# Proteome of eight-cell mouse embryos [1-224 of 5385]

Whole eight-cell mouse embryos were analysed by low-input proteomics. Around this stage the blastomeres begin compaction, and the embryo increasingly depends on proteins translated from its own transcripts.

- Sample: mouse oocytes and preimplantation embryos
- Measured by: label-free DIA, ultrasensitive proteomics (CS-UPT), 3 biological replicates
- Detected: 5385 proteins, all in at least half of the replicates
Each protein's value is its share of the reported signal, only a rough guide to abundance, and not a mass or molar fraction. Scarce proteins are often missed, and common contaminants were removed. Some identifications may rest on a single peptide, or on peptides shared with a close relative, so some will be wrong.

| gene | protein name | abundance (%) | detected in |
| --- | --- | --- | --- |
| Ldhb | L-lactate dehydrogenase B chain | 2.1 | 3/3 |
| Padi6 | Inactive protein-arginine deiminase type-6 | 1.8 | 3/3 |
| Ooep | Oocyte-expressed protein homolog | 1.8 | 3/3 |
| Dnmt1 | DNA (cytosine-5)-methyltransferase 1 | 1.5 | 3/3 |
| Prdx1 | Peroxiredoxin-1 | 1.4 | 3/3 |
| Zp3 | Zona pellucida sperm-binding protein 3 | 1.2 | 3/3 |
| Nlrp14 | NACHT, LRR and PYD domains-containing protein 14 | 1.1 | 3/3 |
| Pla2g4c | Cytosolic phospholipase A2 gamma | 0.99 | 3/3 |
| Tubb4b | Tubulin beta-4B chain | 0.86 | 3/3 |
| Uhrf1 | E3 ubiquitin-protein ligase UHRF1 | 0.84 | 3/3 |
| Hspa8 | Heat shock cognate 71 kDa protein | 0.81 | 3/3 |
| Bpgm | Bisphosphoglycerate mutase | 0.77 | 3/3 |
| Hsp90ab1 | Heat shock protein HSP 90-beta | 0.73 | 3/3 |
| Akr1b1 | Aldo-keto reductase family 1 member B1 | 0.71 | 3/3 |
| Actbl2 | Beta-actin-like protein 2 | 0.7 | 3/3 |
| Tle6 | Transducin-like enhancer protein 6 | 0.66 | 3/3 |
| Zp2 | Zona pellucida sperm-binding protein 2 | 0.6 | 3/3 |
| Zbed3 | Zinc finger BED domain-containing protein 3 | 0.59 | 3/3 |
| Pecr | Peroxisomal trans-2-enoyl-CoA reductase | 0.59 | 3/3 |
| Ubb/Ubc | Polyubiquitin-B | 0.59 | 3/3 |
| Ezhip | EZH inhibitory protein | 0.59 | 3/3 |
| Hsp90b1 | Endoplasmin | 0.59 | 3/3 |
| Rdx | Radixin | 0.57 | 3/3 |
| Actc1 | Actin, alpha cardiac muscle 1 | 0.56 | 3/3 |
| Ckb | Creatine kinase B-type | 0.5 | 3/3 |
| Pebp1 | Phosphatidylethanolamine-binding protein 1 | 0.5 | 3/3 |
| Uchl1 | Ubiquitin carboxyl-terminal hydrolase isozyme L1 | 0.5 | 3/3 |
| Tuba1a | Tubulin alpha-1A chain | 0.5 | 3/3 |
| Spin1 | Spindlin-1 | 0.49 | 3/3 |
| Pkm | Pyruvate kinase PKM | 0.49 | 3/3 |
| Khdc3 | KH domain-containing protein 3 | 0.48 | 3/3 |
| Ldha | L-lactate dehydrogenase A chain | 0.46 | 3/3 |
| G6pdx | Glucose-6-phosphate 1-dehydrogenase X | 0.45 | 3/3 |
| Prdx4 | Peroxiredoxin-4 | 0.44 | 3/3 |
| Nlrp4f | NACHT, LRR and PYD domains-containing protein 4F | 0.44 | 3/3 |
| Nlrp5 | NACHT, LRR and PYD domains-containing protein 5 | 0.44 | 3/3 |
| Phaf1 | Phagosome assembly factor 1 | 0.44 | 2/3 |
| Ube2d3 | Ubiquitin-conjugating enzyme E2 D3 | 0.43 | 3/3 |
| Nudt5 | ADP-sugar pyrophosphatase | 0.43 | 3/3 |
| Ywhaz | 14-3-3 protein zeta/delta | 0.43 | 3/3 |
| Prdx2 | Peroxiredoxin-2 | 0.43 | 3/3 |
| Zp1 | Zona pellucida sperm-binding protein 1 | 0.38 | 3/3 |
| Hspd1 | 60 kDa heat shock protein, mitochondrial | 0.38 | 3/3 |
| Hist1h2bp | Histone H2B type 1-P | 0.37 | 3/3 |
| Cltc | Clathrin heavy chain 1 | 0.36 | 3/3 |
| Akr1a1 | Aldo-keto reductase family 1 member A1 | 0.35 | 3/3 |
| Ywhag | 14-3-3 protein gamma | 0.35 | 3/3 |
| Aass | Alpha-aminoadipic semialdehyde synthase, mitochondrial | 0.33 | 3/3 |
| Cfl1 | Cofilin-1 | 0.33 | 3/3 |
| Eef2 | Elongation factor 2 | 0.32 | 3/3 |
| Gdpd1 | Lysophospholipase D GDPD1 | 0.32 | 3/3 |
| Cryl1 | Lambda-crystallin homolog | 0.32 | 3/3 |
| Aldh9a1 | 4-trimethylaminobutyraldehyde dehydrogenase | 0.31 | 3/3 |
| Sugp1 | SURP and G-patch domain-containing protein 1 | 0.31 | 3/3 |
| Anxa7 | Annexin A7 | 0.31 | 3/3 |
| Aldh2 | Aldehyde dehydrogenase, mitochondrial | 0.3 | 3/3 |
| Hspe1 | 10 kDa heat shock protein, mitochondrial | 0.3 | 3/3 |
| Aldoa | Fructose-bisphosphate aldolase A | 0.29 | 3/3 |
| H4c1 | Histone H4 | 0.29 | 3/3 |
| Ogdh | 2-oxoglutarate dehydrogenase complex component E1 | 0.29 | 3/3 |
| Nlrp9b | NACHT, LRR and PYD domains-containing protein 9B | 0.29 | 3/3 |
| Acat1 | Acetyl-CoA acetyltransferase, mitochondrial | 0.28 | 3/3 |
| H3c1/H3c2 | Histone H3.1 | 0.27 | 3/3 |
| Paox | Peroxisomal N(1)-acetyl-spermine/spermidine oxidase | 0.27 | 3/3 |
| Impdh2 | Inosine-5'-monophosphate dehydrogenase 2 | 0.27 | 3/3 |
| Ran | GTP-binding nuclear protein Ran | 0.27 | 3/3 |
| Nlrp4a | NACHT, LRR and PYD domains-containing protein 4A | 0.27 | 3/3 |
| Pdia3 | Protein disulfide-isomerase A3 | 0.26 | 3/3 |
| Gyg1 | Glycogenin-1 | 0.26 | 3/3 |
| Eef1a1 | Elongation factor 1-alpha 1 | 0.26 | 3/3 |
| Atp5f1a | ATP synthase F(1) complex subunit alpha, mitochondrial | 0.25 | 3/3 |
| Cs | Citrate synthase, mitochondrial | 0.25 | 3/3 |
| Actg1 | Actin, cytoplasmic 2 | 0.24 | 3/3 |
| Npm2 | Nucleoplasmin-2 | 0.24 | 3/3 |
| Sugt1 | Protein SGT1 homolog | 0.24 | 3/3 |
| Hspa5 | Endoplasmic reticulum chaperone BiP | 0.23 | 3/3 |
| Gapdh | Glyceraldehyde-3-phosphate dehydrogenase | 0.23 | 3/3 |
| Hspa9 | Stress-70 protein, mitochondrial | 0.22 | 3/3 |
| Adss2 | Adenylosuccinate synthetase isozyme 2 | 0.22 | 3/3 |
| Kpnb1 | Importin subunit beta-1 | 0.22 | 3/3 |
| Dld | Dihydrolipoyl dehydrogenase, mitochondrial | 0.21 | 3/3 |
| Eif4a1 | Eukaryotic initiation factor 4A-I | 0.21 | 3/3 |
| Ywhab | 14-3-3 protein beta/alpha | 0.21 | 3/3 |
| Prdx5 | Peroxiredoxin-5, mitochondrial | 0.21 | 3/3 |
| Gsta1 | Glutathione S-transferase A1 | 0.21 | 3/3 |
| Hsph1 | Heat shock protein 105 kDa | 0.2 | 3/3 |
| Slc25a31 | ADP/ATP translocase 4 | 0.2 | 3/3 |
| Bcl2l10 | Bcl-2-like protein 10 | 0.19 | 3/3 |
| Nsf | Vesicle-fusing ATPase | 0.19 | 3/3 |
| Gdi2 | Rab GDP dissociation inhibitor beta | 0.18 | 3/3 |
| Mvp | Major vault protein | 0.18 | 3/3 |
| Lcp1 | Plastin-2 | 0.18 | 3/3 |
| Mdh2 | Malate dehydrogenase, mitochondrial | 0.18 | 3/3 |
| Aldh7a1 | Alpha-aminoadipic semialdehyde dehydrogenase | 0.18 | 3/3 |
| Slc25a5 | ADP/ATP translocase 2 | 0.18 | 3/3 |
| Cct3 | T-complex protein 1 subunit gamma | 0.18 | 3/3 |
| Nudc | Nuclear migration protein nudC | 0.18 | 3/3 |
| Ppia | Peptidyl-prolyl cis-trans isomerase A | 0.18 | 3/3 |
| Vcp | Transitional endoplasmic reticulum ATPase | 0.17 | 3/3 |
| Eno1 | Alpha-enolase | 0.17 | 3/3 |
| Srsf1 | Serine/arginine-rich splicing factor 1 | 0.17 | 3/3 |
| Sod1 | Superoxide dismutase [Cu-Zn] | 0.17 | 3/3 |
| Gda | Guanine deaminase | 0.17 | 3/3 |
| Dlst | Dihydrolipoyllysine-residue succinyltransferase component of 2-oxoglutarate dehydrogenase complex, mitochondrial | 0.17 | 3/3 |
| Uba1 | Ubiquitin-like modifier-activating enzyme 1 | 0.16 | 3/3 |
| Arg2 | Arginase-2, mitochondrial | 0.16 | 3/3 |
| Rufy1 | RUN and FYVE domain-containing protein 1 | 0.16 | 3/3 |
| Gsta4 | Glutathione S-transferase A4 | 0.16 | 3/3 |
| Cand1 | Cullin-associated NEDD8-dissociated protein 1 | 0.16 | 3/3 |
| Gstm5 | Glutathione S-transferase Mu 5 | 0.16 | 3/3 |
| Tubb6 | Tubulin beta-6 chain | 0.16 | 3/3 |
| Cct8 | T-complex protein 1 subunit theta | 0.16 | 3/3 |
| H1-3 | Histone H1.3 | 0.16 | 3/3 |
| Cct7 | T-complex protein 1 subunit eta | 0.15 | 3/3 |
| Slc25a3 | Solute carrier family 25 member 3 | 0.15 | 3/3 |
| Plaa | Phospholipase A-2-activating protein | 0.15 | 3/3 |
| Vat1 | Synaptic vesicle membrane protein VAT-1 homolog | 0.15 | 3/3 |
| Mtmr14 | Phosphatidylinositol-3,5-bisphosphate 3-phosphatase MTMR14 | 0.15 | 3/3 |
| Idh3a | Isocitrate dehydrogenase [NAD] subunit alpha, mitochondrial | 0.14 | 3/3 |
| Eef1d | Elongation factor 1-delta | 0.14 | 3/3 |
| Copa | Coatomer subunit alpha | 0.14 | 3/3 |
| Oas1d | Inactive 2'-5'-oligoadenylate synthase 1D | 0.14 | 3/3 |
| Cul1 | Cullin-1 | 0.14 | 3/3 |
| Hsp90aa1 | Heat shock protein HSP 90-alpha | 0.14 | 3/3 |
| Psmd5 | 26S proteasome non-ATPase regulatory subunit 5 | 0.14 | 3/3 |
| Dppa5a | Developmental pluripotency-associated protein 5A | 0.13 | 3/3 |
| Rps25 | Small ribosomal subunit protein eS25 | 0.13 | 3/3 |
| Tpd52 | Tumor protein D52 | 0.13 | 3/3 |
| Ggct | Gamma-glutamylcyclotransferase | 0.13 | 3/3 |
| Phb1 | Prohibitin 1 | 0.13 | 3/3 |
| Isyna1 | Inositol-3-phosphate synthase 1 | 0.13 | 3/3 |
| Wdr1 | WD repeat-containing protein 1 | 0.13 | 3/3 |
| P4hb | Protein disulfide-isomerase | 0.13 | 3/3 |
| Hspa4 | Heat shock 70 kDa protein 4 | 0.13 | 3/3 |
| Phb2 | Prohibitin-2 | 0.12 | 3/3 |
| Ak4 | Adenylate kinase 4, mitochondrial | 0.12 | 3/3 |
| Atp5f1b | ATP synthase F(1) complex catalytic subunit beta, mitochondrial | 0.12 | 3/3 |
| Arhgdia | Rho GDP-dissociation inhibitor 1 | 0.12 | 3/3 |
| Ak2 | Adenylate kinase 2, mitochondrial | 0.12 | 3/3 |
| Gmds | GDP-mannose 4,6 dehydratase | 0.12 | 3/3 |
| Ywhae | 14-3-3 protein epsilon | 0.12 | 3/3 |
| Kpna2 | Importin subunit alpha-1 | 0.12 | 3/3 |
| Miox | Inositol oxygenase | 0.12 | 3/3 |
| Nsfl1c | NSFL1 cofactor p47 | 0.12 | 3/3 |
| Tmem14c | Transmembrane protein 14C | 0.12 | 3/3 |
| Mdh1 | Malate dehydrogenase, cytoplasmic | 0.11 | 3/3 |
| Eef1g | Elongation factor 1-gamma | 0.11 | 3/3 |
| Galm | Galactose mutarotase | 0.11 | 3/3 |
| Tcp1 | T-complex protein 1 subunit alpha | 0.11 | 3/3 |
| Immt | MICOS complex subunit Mic60 | 0.11 | 3/3 |
| Dnm1l | Dynamin-1-like protein | 0.11 | 3/3 |
| Pcna | Proliferating cell nuclear antigen | 0.11 | 3/3 |
| Stip1 | Stress-induced-phosphoprotein 1 | 0.11 | 3/3 |
| Pa2g4 | Proliferation-associated protein 2G4 | 0.11 | 3/3 |
| Acox3 | Peroxisomal acyl-coenzyme A oxidase 3 | 0.11 | 3/3 |
| Rpl7a | Large ribosomal subunit protein eL8 | 0.11 | 3/3 |
| Fahd2a | Oxaloacetate tautomerase Fahd2a, mitochondrial | 0.1 | 3/3 |
| Pgs1 | CDP-diacylglycerol--glycerol-3-phosphate 3-phosphatidyltransferase, mitochondrial | 0.1 | 3/3 |
| H2ac4/H2ac6/H2ac7/… | Histone H2A type 1-B | 0.1 | 3/3 |
| Rps9 | Small ribosomal subunit protein uS4 | 0.1 | 3/3 |
| St13 | Hsc70-interacting protein | 0.1 | 3/3 |
| Otub1 | Ubiquitin thioesterase OTUB1 | 0.1 | 3/3 |
| Ddb1 | DNA damage-binding protein 1 | 0.1 | 3/3 |
| Kbtbd8 | Kelch repeat and BTB domain-containing protein 8 | 0.1 | 3/3 |
| Akr7a2 | Aflatoxin B1 aldehyde reductase member 2 | 0.1 | 3/3 |
| Rhot1 | Mitochondrial Rho GTPase 1 | 0.099 | 3/3 |
| Tubb5 | Tubulin beta-5 chain | 0.096 | 3/3 |
| Nlrp4e | NACHT, LRR and PYD domains-containing protein 4E | 0.096 | 3/3 |
| Apeh | Acylamino-acid-releasing enzyme | 0.095 | 3/3 |
| Lonp1 | Lon protease homolog, mitochondrial | 0.095 | 3/3 |
| Rab11b | Ras-related protein Rab-11B | 0.094 | 3/3 |
| Tkt | Transketolase | 0.094 | 3/3 |
| Pdcd5 | Programmed cell death protein 5 | 0.092 | 3/3 |
| Rgn | Regucalcin | 0.092 | 3/3 |
| Pycr3 | Pyrroline-5-carboxylate reductase 3 | 0.091 | 3/3 |
| Afg3l2 | Mitochondrial inner membrane m-AAA protease component AFG3L2 | 0.089 | 3/3 |
| Rpl6 | Large ribosomal subunit protein eL6 | 0.089 | 3/3 |
| Thop1 | Thimet oligopeptidase | 0.088 | 3/3 |
| Pcbp1 | Poly(rC)-binding protein 1 | 0.087 | 3/3 |
| Rpl18 | Large ribosomal subunit protein eL18 | 0.087 | 3/3 |
| Rabl3 | Rab-like protein 3 | 0.086 | 3/3 |
| Rab6a | Ras-related protein Rab-6A | 0.086 | 3/3 |
| Rpl7 | Large ribosomal subunit protein uL30 | 0.086 | 3/3 |
| Hsd17b4 | Peroxisomal multifunctional enzyme type 2 | 0.086 | 3/3 |
| Rpl13 | Large ribosomal subunit protein eL13 | 0.085 | 3/3 |
| Rab7a | Ras-related protein Rab-7a | 0.084 | 3/3 |
| Nap1l4 | Nucleosome assembly protein 1-like 4 | 0.084 | 3/3 |
| Pafah1b3 | Platelet-activating factor acetylhydrolase IB subunit alpha1 | 0.083 | 3/3 |
| Gpi | Glucose-6-phosphate isomerase | 0.083 | 3/3 |
| Tubb2a | Tubulin beta-2A chain | 0.083 | 3/3 |
| Arf5 | ADP-ribosylation factor 5 | 0.082 | 3/3 |
| Cct2 | T-complex protein 1 subunit beta | 0.081 | 3/3 |
| Guf1 | Translation factor Guf1, mitochondrial | 0.08 | 3/3 |
| Eloc | Elongin-C | 0.08 | 3/3 |
| Cep162 | Centrosomal protein of 162 kDa | 0.08 | 3/3 |
| Marchf5 | E3 ubiquitin-protein ligase MARCHF5 | 0.08 | 3/3 |
| Ppa1 | Inorganic pyrophosphatase | 0.079 | 3/3 |
| Tubb4a | Tubulin beta-4A chain | 0.079 | 3/3 |
| Rab14 | Ras-related protein Rab-14 | 0.079 | 3/3 |
| Lsm3 | U6 snRNA-associated Sm-like protein LSm3 | 0.079 | 3/3 |
| Ahcy | Adenosylhomocysteinase | 0.078 | 3/3 |
| Copb2 | Coatomer subunit beta' | 0.078 | 3/3 |
| Srm | Spermidine synthase | 0.078 | 3/3 |
| Cct6a | T-complex protein 1 subunit zeta | 0.077 | 3/3 |
| Sh3bgrl3 | SH3 domain-binding glutamic acid-rich-like protein 3 | 0.077 | 3/3 |
| Atp5po | ATP synthase peripheral stalk subunit OSCP, mitochondrial | 0.076 | 3/3 |
| Pgk1 | Phosphoglycerate kinase 1 | 0.075 | 3/3 |
| Rpl3 | Large ribosomal subunit protein uL3 | 0.074 | 3/3 |
| Ldhc | L-lactate dehydrogenase C chain | 0.074 | 3/3 |
| Prdx3 | Thioredoxin-dependent peroxide reductase, mitochondrial | 0.074 | 3/3 |
| Tbc1d15 | TBC1 domain family member 15 | 0.074 | 3/3 |
| Fkbp1a | Peptidyl-prolyl cis-trans isomerase FKBP1A | 0.074 | 3/3 |
| Tomm34 | Mitochondrial import receptor subunit TOM34 | 0.073 | 3/3 |
| Vdac3 | Non-selective voltage-gated ion channel VDAC3 | 0.073 | 3/3 |
| Atp5mf | ATP synthase F(0) complex subunit f, mitochondrial | 0.073 | 3/3 |
| Pabpc1 | Polyadenylate-binding protein 1 | 0.073 | 3/3 |
| Rps14 | Small ribosomal subunit protein uS11 | 0.072 | 3/3 |
| Nipsnap2 | Protein NipSnap homolog 2 | 0.072 | 3/3 |
| Fh | Fumarate hydratase, mitochondrial | 0.072 | 3/3 |
| Hadhb | Trifunctional enzyme subunit beta, mitochondrial | 0.07 | 3/3 |
| Tfam | Transcription factor A, mitochondrial | 0.07 | 3/3 |
| Rps4x | Small ribosomal subunit protein eS4 | 0.069 | 3/3 |
| Grhpr | Glyoxylate reductase/hydroxypyruvate reductase | 0.068 | 3/3 |
| Myl6 | Myosin light polypeptide 6 | 0.068 | 3/3 |

Maternal proteins such as Padi6, Ooep, Nlrp14 and Nlrp5 still rank highly. A replication-coupled histone H2B variant and elongation factor 2 now appear among the most abundant proteins.